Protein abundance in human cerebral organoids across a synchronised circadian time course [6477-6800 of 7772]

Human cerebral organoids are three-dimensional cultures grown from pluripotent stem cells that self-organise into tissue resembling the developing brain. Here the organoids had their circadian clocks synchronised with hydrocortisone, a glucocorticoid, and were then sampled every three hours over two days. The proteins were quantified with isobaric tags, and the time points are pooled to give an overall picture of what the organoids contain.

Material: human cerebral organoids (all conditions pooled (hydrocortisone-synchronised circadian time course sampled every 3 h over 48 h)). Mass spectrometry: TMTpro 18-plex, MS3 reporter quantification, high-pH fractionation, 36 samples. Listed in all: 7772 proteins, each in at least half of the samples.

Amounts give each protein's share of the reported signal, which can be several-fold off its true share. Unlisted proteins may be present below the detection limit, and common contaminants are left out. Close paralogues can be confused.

rank	symbol	protein name	share (ppm)	detected in
6477	VAMP7	Vesicle-associated membrane protein 7	2.6	36/36
6478	ARMCX4	Armadillo repeat-containing X-linked protein 4	2.6	36/36
6479	PHRF1	PHD and RING finger domain-containing protein 1	2.6	36/36
6480	SNX7	Sorting nexin-7	2.5	36/36
6481	L1RE1	LINE-1 retrotransposable element ORF1 protein	2.5	36/36
6482	KTI12	Protein KTI12 homolog	2.5	36/36
6483	CEP112	Centrosomal protein of 112 kDa	2.5	36/36
6484	EPM2A	Laforin	2.5	36/36
6485	GNG3	Guanine nucleotide-binding protein G(I)/G(S)/G(O) subunit gamma-3	2.5	36/36
6486	PFKFB3	6-phosphofructo-2-kinase/fructose-2,6-bisphosphatase 3	2.5	36/36
6487	ZNF691	Zinc finger protein 691	2.5	36/36
6488	CELF5	CUGBP Elav-like family member 5	2.5	36/36
6489	KIF7	Kinesin-like protein KIF7	2.5	36/36
6490	DAGLA	Diacylglycerol lipase-alpha	2.5	36/36
6491	WDTC1	WD and tetratricopeptide repeats protein 1	2.5	36/36
6492	N4BP2	NEDD4-binding protein 2	2.5	36/36
6493	NEDD4	E3 ubiquitin-protein ligase NEDD4	2.5	36/36
6494	TAF1	Transcription initiation factor TFIID subunit 1	2.5	36/36
6495	CFAP97	Cilia- and flagella-associated protein 97	2.5	36/36
6496	ATXN7L3B	Ataxin-7-like protein 3B	2.5	36/36
6497	CYTH3	Cytohesin-3	2.5	36/36
6498	MPP3	MAGUK p55 subfamily member 3	2.5	36/36
6499	AGAP2	Arf-GAP with GTPase, ANK repeat and PH domain-containing protein 2	2.5	20/36
6500	DLK1	Protein delta homolog 1	2.5	18/36
6501	DDR2	Discoidin domain-containing receptor 2	2.5	36/36
6502	PIEZO1	Piezo-type mechanosensitive ion channel component 1	2.5	36/36
6503	IGDCC4	Immunoglobulin superfamily DCC subclass member 4	2.5	36/36
6504	OTUD7B	OTU domain-containing protein 7B	2.5	36/36
6505	KDM8	Bifunctional peptidase and arginyl-hydroxylase JMJD5	2.5	18/36
6506	ERBB2	Receptor tyrosine-protein kinase erbB-2	2.5	36/36
6507	MICU3	Calcium uptake protein 3, mitochondrial	2.5	36/36
6508	FBXL15	F-box/LRR-repeat protein 15	2.5	36/36
6509	ABCB8	Mitochondrial potassium channel ATP-binding subunit	2.5	36/36
6510	TTC17	Tetratricopeptide repeat protein 17	2.5	36/36
6511	TSTD1	Thiosulfate:glutathione sulfurtransferase	2.5	36/36
6512	PBLD	Phenazine biosynthesis-like domain-containing protein	2.5	36/36
6513	PABPC5	Polyadenylate-binding protein 5	2.5	18/36
6514	SLC39A7	Zinc transporter SLC39A7	2.4	36/36
6515	KCTD5	BTB/POZ domain-containing protein KCTD5	2.4	36/36
6516	LBH	Protein LBH	2.4	36/36
6517	TUB	Tubby protein homolog	2.4	36/36
6518	CCDC28B	Coiled-coil domain-containing protein 28B	2.4	36/36
6519	ITPRID2	Protein ITPRID2	2.4	36/36
6520	PSTPIP2	Proline-serine-threonine phosphatase-interacting protein 2	2.4	36/36
6521	MGRN1	E3 ubiquitin-protein ligase MGRN1	2.4	36/36
6522	ZEB2	Zinc finger E-box-binding homeobox 2	2.4	36/36
6523	RPS29	Small ribosomal subunit protein uS14	2.4	36/36
6524	NDN	Necdin	2.4	36/36
6525	STK32C	Serine/threonine-protein kinase 32C	2.4	36/36
6526	ITPR1	Inositol 1,4,5-trisphosphate-gated calcium channel ITPR1	2.4	36/36
6527	GRK5	G protein-coupled receptor kinase 5	2.4	36/36
6528	TSPAN14	Tetraspanin-14	2.4	36/36
6529	SLC12A9	Solute carrier family 12 member 9	2.4	18/36
6530	TRH	Pro-thyrotropin-releasing hormone	2.4	36/36
6531	EXT1	Exostosin-1	2.4	36/36
6532	STRIP2	Striatin-interacting protein 2	2.4	18/36
6533	TAB3	TGF-beta-activated kinase 1 and MAP3K7-binding protein 3	2.4	36/36
6534	AKTIP	AKT-interacting protein	2.4	18/36
6535	OGN	Mimecan	2.4	34/36
6536	HDAC7	Histone deacetylase 7	2.4	36/36
6537	PGBD5	PiggyBac transposable element-derived protein 5	2.4	36/36
6538	FAM107A	Actin-associated protein FAM107A	2.4	36/36
6539	AP4E1	AP-4 complex subunit epsilon-1	2.4	36/36
6540	PIAS4	E3 SUMO-protein ligase PIAS4	2.4	36/36
6541	DRAM2	DNA damage-regulated autophagy modulator protein 2	2.4	35/36
6542	R3HDM2	R3H domain-containing protein 2	2.4	36/36
6543	COP1	E3 ubiquitin-protein ligase COP1	2.4	35/36
6544	KIF1C	Kinesin-like protein KIF1C	2.4	36/36
6545	PHACTR2	Phosphatase and actin regulator 2	2.4	36/36
6546	UBE2L6	Ubiquitin/ISG15-conjugating enzyme E2 L6	2.4	36/36
6547	PPP2R3A	Serine/threonine-protein phosphatase 2A regulatory subunit B'' subunit alpha	2.4	36/36
6548	STC1	Stanniocalcin-1	2.4	36/36
6549	AP5M1	AP-5 complex subunit mu-1	2.4	36/36
6550	RSPO2	R-spondin-2	2.3	36/36
6551	PHLDA3	Pleckstrin homology-like domain family A member 3	2.3	36/36
6552	NXPH4	Neurexophilin-4	2.3	36/36
6553	BEND3	BEN domain-containing protein 3	2.3	36/36
6554	PDF	Peptide deformylase, mitochondrial	2.3	36/36
6555	CCDC88C	Protein Daple	2.3	36/36
6556	CHEK2	Serine/threonine-protein kinase Chk2	2.3	36/36
6557	RLF	Zinc finger protein Rlf	2.3	18/36
6558	CRLF3	Cytokine receptor-like factor 3	2.3	36/36
6559	NEMP1	Nuclear envelope integral membrane protein 1	2.3	36/36
6560	CUEDC1	CUE domain-containing protein 1	2.3	36/36
6561	NAA16	N-alpha-acetyltransferase 16, NatA auxiliary subunit	2.3	36/36
6562	LATS1	Serine/threonine-protein kinase LATS1	2.3	36/36
6563	ZNRD2	Protein ZNRD2	2.3	36/36
6564	PDE1C	Dual specificity calcium/calmodulin-dependent 3',5'-cyclic nucleotide phosphodiesterase 1C	2.3	36/36
6565	OLFML1	Olfactomedin-like protein 1	2.3	36/36
6566	GPRC5B	G-protein coupled receptor family C group 5 member B	2.3	36/36
6567	MED13L	Mediator of RNA polymerase II transcription subunit 13-like	2.3	36/36
6568	RCHY1	RING finger and CHY zinc finger domain-containing protein 1	2.3	36/36
6569	CSNK1D	Casein kinase I isoform delta	2.3	36/36
6570	SLC25A14	Brain mitochondrial carrier protein 1	2.3	36/36
6571	GRIA1	Glutamate receptor 1	2.3	36/36
6572	DXO	Decapping and exoribonuclease protein	2.3	36/36
6573	KDM5A	Lysine-specific demethylase 5A	2.3	35/36
6574	C5orf22	UPF0489 protein C5orf22	2.3	36/36
6575	RRN3	RNA polymerase I-specific transcription initiation factor RRN3	2.3	36/36
6576	HMGN2	Non-histone chromosomal protein HMG-17	2.3	36/36
6577	ANKIB1	Ankyrin repeat and IBR domain-containing protein 1	2.3	36/36
6578	JPH1	Junctophilin-1	2.3	18/36
6579	TPST2	Protein-tyrosine sulfotransferase 2	2.3	36/36
6580	STK16	Serine/threonine-protein kinase 16	2.3	36/36
6581	RBM7	RNA-binding protein 7	2.3	36/36
6582	GXYLT1	Glucoside xylosyltransferase 1	2.3	36/36
6583	SLC35F6	Solute carrier family 35 member F6	2.3	18/36
6584	DLG5	Disks large homolog 5	2.3	36/36
6585	FHL3	Four and a half LIM domains protein 3	2.3	36/36
6586	COL21A1	Collagen alpha-1(XXI) chain	2.3	36/36
6587	PIGG	GPI ethanolamine phosphate transferase 2, catalytic subunit	2.2	36/36
6588	MGP	Matrix Gla protein	2.2	36/36
6589	PCGF6	Polycomb group RING finger protein 6	2.2	18/36
6590	PURG	Purine-rich element-binding protein gamma	2.2	36/36
6591	KLHL3	Kelch-like protein 3	2.2	18/36
6592	ZBTB37	Zinc finger and BTB domain-containing protein 37	2.2	36/36
6593	PIGQ	Phosphatidylinositol N-acetylglucosaminyltransferase subunit Q	2.2	36/36
6594	CNTROB	Centrobin	2.2	36/36
6595	METTL1	tRNA (guanine-N(7)-)-methyltransferase	2.2	36/36
6596	SOSTDC1	Sclerostin domain-containing protein 1	2.2	35/36
6597	CHGA	Chromogranin-A	2.2	18/36
6598	CLN3	Battenin	2.2	36/36
6599	SYNGR3	Synaptogyrin-3	2.2	36/36
6600	POLRMT	DNA-directed RNA polymerase, mitochondrial	2.2	36/36
6601	THADA	tRNA (32-2'-O)-methyltransferase regulator THADA	2.2	36/36
6602	FAM98C	Protein FAM98C	2.2	18/36
6603	CMPK2	UMP-CMP kinase 2, mitochondrial	2.2	36/36
6604	HMOX1	Heme oxygenase 1	2.2	36/36
6605	GRAMD1B	Protein Aster-B	2.2	36/36
6606	CFAP298	Cilia- and flagella-associated protein 298	2.2	36/36
6607	RAMAC	RNA guanine-N7 methyltransferase activating subunit	2.2	36/36
6608	SENP2	Sentrin-specific protease 2	2.2	36/36
6609	SPIN2B/SPIN2A	Spindlin-2B	2.2	36/36
6610	HOXB5/HOXC5/HOXA6/…	Homeobox protein Hox-B5	2.2	31/36
6611	NDEL1	Nuclear distribution protein nudE-like 1	2.2	36/36
6612	NRBF2	Nuclear receptor-binding factor 2	2.2	36/36
6613	PHLPP1	PH domain leucine-rich repeat-containing protein phosphatase 1	2.2	36/36
6614	DGKE	Diacylglycerol kinase epsilon	2.2	36/36
6615	SYT4	Synaptotagmin-4	2.2	36/36
6616	MAST3	Microtubule-associated serine/threonine-protein kinase 3	2.2	18/36
6617	CYTH1	Cytohesin-1	2.2	36/36
6618	SLC2A10	Solute carrier family 2, facilitated glucose transporter member 10	2.2	18/36
6619	MTG1	Mitochondrial ribosome-associated GTPase 1	2.2	18/36
6620	BRWD3	Bromodomain and WD repeat-containing protein 3	2.2	36/36
6621	AGFG2	Arf-GAP domain and FG repeat-containing protein 2	2.2	36/36
6622	SLC25A53	Solute carrier family 25 member 53	2.2	36/36
6623	ACTR8	Actin-related protein 8	2.2	36/36
6624	PMEL	Melanocyte protein PMEL	2.2	18/36
6625	PLCH2	1-phosphatidylinositol 4,5-bisphosphate phosphodiesterase eta-2	2.1	18/36
6626	CD151	CD151 antigen	2.1	36/36
6627	VMA12	Vacuolar ATPase assembly protein VMA12	2.1	36/36
6628	CACUL1	CDK2-associated and cullin domain-containing protein 1	2.1	36/36
6629	RFLNA	Refilin-A	2.1	36/36
6630	NFIX	Nuclear factor 1 X-type	2.1	18/36
6631	COCH	Cochlin	2.1	36/36
6632	SNAP47	Synaptosomal-associated protein 47	2.1	36/36
6633	UBL7	Ubiquitin-like protein 7	2.1	36/36
6634	CLUAP1	Clusterin-associated protein 1	2.1	36/36
6635	CMTM4	CKLF-like MARVEL transmembrane domain-containing protein 4	2.1	36/36
6636	FHL2	Four and a half LIM domains protein 2	2.1	36/36
6637	RNF5	E3 ubiquitin-protein ligase RNF5	2.1	36/36
6638	ABCA12	Glucosylceramide transporter ABCA12	2.1	36/36
6639	DCAF11	DDB1- and CUL4-associated factor 11	2.1	36/36
6640	SPINT2	Kunitz-type protease inhibitor 2	2.1	36/36
6641	PWWP3A	PWWP domain-containing DNA repair factor 3A	2.1	36/36
6642	MCOLN1	Mucolipin-1	2.1	36/36
6643	DNAAF3	Dynein axonemal assembly factor 3	2.1	36/36
6644	PBX2	Pre-B-cell leukemia transcription factor 2	2.1	18/36
6645	HMGCR	3-hydroxy-3-methylglutaryl-coenzyme A reductase	2.1	36/36
6646	PDZRN4	PDZ domain-containing RING finger protein 4	2.1	18/36
6647	ZFP36L2	mRNA decay activator protein ZFP36L2	2.1	36/36
6648	GARNL3	GTPase-activating Rap/Ran-GAP domain-like protein 3	2.1	36/36
6649	ZFAND6	AN1-type zinc finger protein 6	2.1	36/36
6650	CACNA1B	Voltage-dependent N-type calcium channel subunit alpha-1B	2.1	36/36
6651	RIPOR2	Rho family-interacting cell polarization regulator 2	2.1	18/36
6652	TSEN15	tRNA-splicing endonuclease subunit Sen15	2.1	36/36
6653	SNRNP35	U11/U12 small nuclear ribonucleoprotein 35 kDa protein	2.1	36/36
6654	ARHGAP18	Rho GTPase-activating protein 18	2.1	36/36
6655	RADIL	Ras-associating and dilute domain-containing protein	2.1	36/36
6656	MARCKSL1	MARCKS-related protein	2.1	36/36
6657	GFOD1	Glucose-fructose oxidoreductase domain-containing protein 1	2.1	36/36
6658	USP36	Ubiquitin carboxyl-terminal hydrolase 36	2.1	18/36
6659	PDE7A	High affinity 3',5'-cyclic-AMP phosphodiesterase 7A	2.1	36/36
6660	GDPD2	Glycerophosphoinositol inositolphosphodiesterase GDPD2	2.1	36/36
6661	EI24	Etoposide-induced protein 2.4 homolog	2.1	36/36
6662	FAM210B	Protein FAM210B, mitochondrial	2.1	18/36
6663	CLK4	Dual specificity protein kinase CLK4	2.1	18/36
6664	COQ8A	Atypical kinase COQ8A, mitochondrial	2.1	18/36
6665	RIMS1	Regulating synaptic membrane exocytosis protein 1	2.1	36/36
6666	C1GALT1	Glycoprotein-N-acetylgalactosamine 3-beta-galactosyltransferase 1	2.1	18/36
6667	ADGRA3	Adhesion G protein-coupled receptor A3	2.1	36/36
6668	MAN1A1	Mannosyl-oligosaccharide 1,2-alpha-mannosidase IA	2.1	36/36
6669	KCMF1	E3 ubiquitin-protein ligase KCMF1	2.1	36/36
6670	ADAP1	Arf-GAP with dual PH domain-containing protein 1	2	36/36
6671	PRIM2	DNA primase large subunit	2	18/36
6672	NOM1	Nucleolar MIF4G domain-containing protein 1	2	36/36
6673	MAU2	MAU2 chromatid cohesion factor homolog	2	36/36
6674	LIG4	DNA ligase 4	2	36/36
6675	CWF19L2	CWF19-like protein 2	2	36/36
6676	CDS1	Phosphatidate cytidylyltransferase 1	2	18/36
6677	RFTN2	Raftlin-2	2	36/36
6678	CEP120	Centrosomal protein of 120 kDa	2	36/36
6679	LIMD2	LIM domain-containing protein 2	2	18/36
6680	AJUBA	LIM domain-containing protein ajuba	2	36/36
6681	COX17	Cytochrome c oxidase copper chaperone	2	18/36
6682	NBEAL2	Neurobeachin-like protein 2	2	18/36
6683	SEMA4B	Semaphorin-4B	2	36/36
6684	EPHB4	Ephrin type-B receptor 4	2	36/36
6685	PLEKHF2	Pleckstrin homology domain-containing family F member 2	2	18/36
6686	SUPT20H	Transcription factor SPT20 homolog	2	36/36
6687	STK10	Serine/threonine-protein kinase 10	2	36/36
6688	PMM1	Phosphomannomutase 1	2	36/36
6689	KLHL5	Kelch-like protein 5	2	18/36
6690	APH1A	Gamma-secretase subunit APH-1A	2	36/36
6691	DYNC2LI1	Cytoplasmic dynein 2 light intermediate chain 1	2	36/36
6692	MAP3K2	Mitogen-activated protein kinase kinase kinase 2	2	36/36
6693	SYNGR1	Synaptogyrin-1	2	35/36
6694	RHBDF1	Inactive rhomboid protein 1	2	36/36
6695	FBXO28	F-box only protein 28	2	36/36
6696	ZBED1	E3 SUMO-protein ligase ZBED1	1.9	36/36
6697	LTBP4	Latent-transforming growth factor beta-binding protein 4	1.9	36/36
6698	CCNB1	G2/mitotic-specific cyclin-B1	1.9	36/36
6699	WIPF3	WAS/WASL-interacting protein family member 3	1.9	18/36
6700	GMPR	GMP reductase 1	1.9	36/36
6701	ALKBH2	DNA oxidative demethylase ALKBH2	1.9	36/36
6702	EGFL7	Epidermal growth factor-like protein 7	1.9	36/36
6703	UQCC1	Ubiquinol-cytochrome c reductase complex assembly factor 1	1.9	36/36
6704	AGPAT2	1-acyl-sn-glycerol-3-phosphate acyltransferase beta	1.9	31/36
6705	SLC38A1	Sodium-coupled neutral amino acid symporter 1	1.9	18/36
6706	PCDHGC4	Protocadherin gamma-C4	1.9	36/36
6707	ABCD4	Lysosomal cobalamin transporter ABCD4	1.9	36/36
6708	NDUFV3	NADH dehydrogenase [ubiquinone] flavoprotein 3, mitochondrial	1.9	18/36
6709	ZBTB5	Zinc finger and BTB domain-containing protein 5	1.9	36/36
6710	ADCY8	Adenylate cyclase type 8	1.9	18/36
6711	MAP7D3	MAP7 domain-containing protein 3	1.9	36/36
6712	SPOCK1	Testican-1	1.9	36/36
6713	NOP10	H/ACA ribonucleoprotein complex subunit 3	1.9	18/36
6714	HAUS2	HAUS augmin-like complex subunit 2	1.9	18/36
6715	MLF1	Myeloid leukemia factor 1	1.9	36/36
6716	SIPA1L2	Signal-induced proliferation-associated 1-like protein 2	1.9	36/36
6717	DCUN1D3	DCN1-like protein 3	1.9	36/36
6718	SYNGR2	Synaptogyrin-2	1.9	36/36
6719	ID4	DNA-binding protein inhibitor ID-4	1.9	36/36
6720	INTS6	Integrator complex subunit 6	1.9	36/36
6721	REPS2	RalBP1-associated Eps domain-containing protein 2	1.9	36/36
6722	MRGBP	MRG/MORF4L-binding protein	1.9	18/36
6723	GEMIN7	Gem-associated protein 7	1.9	36/36
6724	NSMCE4A	Non-structural maintenance of chromosomes element 4 homolog A	1.9	36/36
6725	CHCHD5	Coiled-coil-helix-coiled-coil-helix domain-containing protein 5	1.9	36/36
6726	NOPCHAP1	NOP protein chaperone 1	1.9	35/36
6727	LMF1	Lipase maturation factor 1	1.9	36/36
6728	TP53	Cellular tumor antigen p53	1.9	18/36
6729	NQO2	Ribosyldihydronicotinamide dehydrogenase [quinone]	1.9	36/36
6730	CRTC1	CREB-regulated transcription coactivator 1	1.9	36/36
6731	HAPLN3	Hyaluronan and proteoglycan link protein 3	1.9	29/36
6732	SOS2	Son of sevenless homolog 2	1.9	36/36
6733	CDC42EP3	Cdc42 effector protein 3	1.9	36/36
6734	CWC25	Pre-mRNA-splicing factor CWC25 homolog	1.9	36/36
6735	WDHD1	WD repeat and HMG-box DNA-binding protein 1	1.9	36/36
6736	UBE3B	Ubiquitin-protein ligase E3B	1.9	18/36
6737	MLLT11	Protein AF1q	1.9	18/36
6738	SPDL1	Protein Spindly	1.9	36/36
6739	PCNX3	Pecanex-like protein 3	1.9	36/36
6740	BTN2A1/BTN2A2	Butyrophilin subfamily 2 member A1	1.9	36/36
6741	ZFAND5	AN1-type zinc finger protein 5	1.9	36/36
6742	DPY19L1	Protein C-mannosyl-transferase DPY19L1	1.9	36/36
6743	NEXN	Nexilin	1.9	18/36
6744	USF1	Upstream stimulatory factor 1	1.8	36/36
6745	SMDT1	Essential MCU regulator, mitochondrial	1.8	18/36
6746	POC5	Centrosomal protein POC5	1.8	36/36
6747	POLR1B	DNA-directed RNA polymerase I subunit RPA2	1.8	36/36
6748	ZBTB33	Transcriptional regulator Kaiso	1.8	36/36
6749	UPRT	Uracil phosphoribosyltransferase homolog	1.8	36/36
6750	KIF2C	Kinesin-like protein KIF2C	1.8	36/36
6751	RCCD1	RCC1 domain-containing protein 1	1.8	36/36
6752	MPPED2	Metallophosphoesterase MPPED2	1.8	18/36
6753	DDX31	ATP-dependent DNA helicase DDX31	1.8	36/36
6754	POU3F3/POU3F4	POU domain, class 3, transcription factor 3	1.8	36/36
6755	MRNIP	MRN complex-interacting protein	1.8	36/36
6756	MBTPS1	Membrane-bound transcription factor site-1 protease	1.8	36/36
6757	ZFTA	Zinc finger translocation-associated protein	1.8	36/36
6758	IFRD1	Interferon-related developmental regulator 1	1.8	36/36
6759	OSBPL3	Oxysterol-binding protein-related protein 3	1.8	18/36
6760	NTAN1	Protein N-terminal asparagine amidohydrolase	1.8	18/36
6761	INTS14	Integrator complex subunit 14	1.8	18/36
6762	KHK	Ketohexokinase	1.8	36/36
6763	FGFR2	Fibroblast growth factor receptor 2	1.8	35/36
6764	TAF5L	TAF5-like RNA polymerase II p300/CBP-associated factor-associated factor 65 kDa subunit 5L	1.8	36/36
6765	PHYHD1	Phytanoyl-CoA dioxygenase domain-containing protein 1	1.8	35/36
6766	ZNF511	Zinc finger protein 511	1.8	36/36
6767	PPP1R1A	Protein phosphatase 1 regulatory subunit 1A	1.8	18/36
6768	ARL6	ADP-ribosylation factor-like protein 6	1.8	18/36
6769	MRPL18	Large ribosomal subunit protein uL18m	1.8	36/36
6770	LSM11	U7 snRNA-associated Sm-like protein LSm11	1.8	36/36
6771	GATAD1	GATA zinc finger domain-containing protein 1	1.8	18/36
6772	SCNM1	Sodium channel modifier 1	1.8	36/36
6773	NCOA7	Nuclear receptor coactivator 7	1.8	36/36
6774	FZD7	Frizzled-7	1.8	36/36
6775	CGREF1	Cell growth regulator with EF hand domain protein 1	1.8	36/36
6776	ERICH1	Glutamate-rich protein 1	1.8	36/36
6777	POLG	DNA polymerase subunit gamma-1	1.8	36/36
6778	OGFOD1	Prolyl 3-hydroxylase OGFOD1	1.8	36/36
6779	ARX	Homeobox protein ARX	1.8	36/36
6780	ELFN1	Protein ELFN1	1.8	18/36
6781	TRAF5	TNF receptor-associated factor 5	1.8	18/36
6782	ABHD17B	Alpha/beta hydrolase domain-containing protein 17B	1.8	36/36
6783	RNASEH2B	Ribonuclease H2 subunit B	1.8	36/36
6784	SAC3D1	SAC3 domain-containing protein 1	1.8	36/36
6785	HEPH	Hephaestin	1.8	36/36
6786	TRMT61B	tRNA (adenine(58)-N(1))-methyltransferase, mitochondrial	1.8	36/36
6787	TPST1	Protein-tyrosine sulfotransferase 1	1.8	18/36
6788	CBLL1	E3 ubiquitin-protein ligase Hakai	1.8	36/36
6789	DIS3L	DIS3-like exonuclease 1	1.8	36/36
6790	HIKESHI	Protein Hikeshi	1.7	18/36
6791	LIAS	Lipoyl synthase, mitochondrial	1.7	36/36
6792	RPLP1	Large ribosomal subunit protein P1	1.7	36/36
6793	POM121	Nuclear envelope pore membrane protein POM 121	1.7	36/36
6794	PTRH1	Peptidyl-tRNA hydrolase	1.7	18/36
6795	KIF22	Kinesin-like protein KIF22	1.7	36/36
6796	SLC35G2	Solute carrier family 35 member G2	1.7	18/36
6797	PKD2	Polycystin-2	1.7	36/36
6798	TPGS2	Tubulin polyglutamylase complex subunit 2	1.7	36/36
6799	HIGD1A	HIG1 domain family member 1A, mitochondrial	1.7	36/36
6800	CLK2	Dual specificity protein kinase CLK2	1.7	36/36